# Cricetulus griseus I79_020092 Protein DDI1-like 2

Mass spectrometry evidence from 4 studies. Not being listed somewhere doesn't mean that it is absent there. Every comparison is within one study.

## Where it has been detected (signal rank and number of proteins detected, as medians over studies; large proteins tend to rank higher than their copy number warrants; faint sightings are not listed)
CHO cells — no. 660 of 1100 (1 study)
CHO-K1 cells — no. 1500 of 4400 (3 studies, 1200 to 1900)
CHO-K1GS cells — no. 2900 of 4700 (1 study)